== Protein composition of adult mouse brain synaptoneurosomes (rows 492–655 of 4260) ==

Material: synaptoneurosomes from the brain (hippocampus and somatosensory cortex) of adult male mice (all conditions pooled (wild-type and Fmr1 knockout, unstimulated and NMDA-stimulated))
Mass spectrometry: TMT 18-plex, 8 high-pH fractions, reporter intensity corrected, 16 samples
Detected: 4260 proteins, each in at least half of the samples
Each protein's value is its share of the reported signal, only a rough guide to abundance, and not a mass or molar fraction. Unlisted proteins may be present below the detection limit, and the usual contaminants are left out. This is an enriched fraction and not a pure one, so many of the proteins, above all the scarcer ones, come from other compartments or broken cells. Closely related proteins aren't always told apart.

symbol	share (%)
Ncs1	0.048
Gja1	0.048
Atp5pf	0.048
Coro2b	0.048
Fth1	0.048
Gabra1	0.048
Vps35	0.048
Hspa2	0.048
Flot1	0.048
Necap1	0.048
Hepacam	0.048
Ddt	0.047
Arl8a	0.047
Hibch	0.047
Vat1	0.047
Ap1b1	0.047
Cntnap1	0.046
Hp1bp3	0.046
Gpd1l	0.046
Matr3	0.046
Crym	0.046
Slc25a11	0.046
Cadm2	0.046
Pitpna	0.046
Camk2g	0.046
Ndufa12	0.046
Sipa1l1	0.046
Syt7	0.046
Ablim2	0.046
Atp8a1	0.046
Cndp2	0.045
Vcan	0.045
Cdc42	0.045
Tcp1	0.045
Asrgl1	0.045
Idh2	0.045
Madd	0.045
Iars2	0.045
Dlgap3	0.045
Rbmx	0.045
Prkacb	0.045
Atp6v1d	0.045
Qdpr	0.045
Cmpk1	0.045
Pls3	0.044
Pals2	0.044
Macroh2a1	0.044
Kctd16	0.044
Gstm5	0.044
Cct7	0.044
Ptprs	0.044
Nrxn3	0.044
Dmtn	0.044
Gng2	0.044
Ppp1r9a	0.044
Ola1	0.043
Clip2	0.043
Cadm1	0.043
Uqcrb	0.043
Kalrn	0.043
Aldh6a1	0.043
Pafah1b1	0.043
Gng12	0.043
Stmn1	0.043
Ppp1r9b	0.043
Cracdl	0.042
Cap2	0.042
Auh	0.042
Fbxo41	0.042
Gnaq	0.042
Mthfd1l	0.042
Ppa1	0.042
Samm50	0.042
Aldh2	0.042
Dlst	0.041
Rpn1	0.041
Ndufb10	0.041
Pgrmc1	0.041
Hnrnpc	0.041
Lin7c	0.041
Ak1	0.041
Nipsnap1	0.041
Asap1	0.041
Pfkl	0.041
Prkce	0.041
Napa	0.041
Nnt	0.041
Prdx3	0.041
Actr1a	0.041
Kpnb1	0.04
Prxl2a	0.04
Tmod2	0.04
Eif5a	0.04
Sfxn1	0.04
Mark2	0.04
Psmd1	0.04
Cct4	0.04
Aars1	0.04
Hyou1	0.04
Gsk3b	0.04
P4hb	0.039
Pacs1	0.039
Gpd1	0.039
Sptbn4	0.039
Afdn	0.039
Psat1	0.039
Slc8a1	0.039
Glo1	0.039
Ndufb11	0.039
Sbf1	0.039
Dbnl	0.038
Ube2n	0.038
Septin9	0.038
Kcnab2	0.038
Kif1a	0.038
Cd81	0.038
Dnaja2	0.038
Prkar2b	0.038
Rasal1	0.038
Eps15l1	0.038
Rps27a/Ubc/Ubb/…	0.038
Csrp1	0.038
Stxbp5	0.038
Snx6	0.038
Myh9	0.037
Ube2o	0.037
Arhgap32	0.037
Clta	0.037
Git1	0.037
Cyrib	0.037
Cbr1	0.037
Ppp1cb	0.037
Pin1	0.037
Pdxk	0.037
Rufy3	0.037
Gpm6b	0.037
Ppm1h	0.037
Sod1	0.037
Trim2	0.037
Dlgap4	0.037
Snph	0.037
Ndufc2	0.037
Sncb	0.036
Tf	0.036
Ppid	0.036
Scai	0.036
Cdh2	0.036
Atp6v1g2	0.036
Rap1b	0.036
Txn	0.036
Elfn2	0.036
Map2k4	0.036
Arfgap1	0.036
Gabbr2	0.036
Cops4	0.036
Gdap1l1	0.036
Agap2	0.036
Syt2	0.035
Lonp1	0.035
Flot2	0.035
Pura	0.035
Cisd1	0.035
Acsl1	0.035
Syngr3	0.035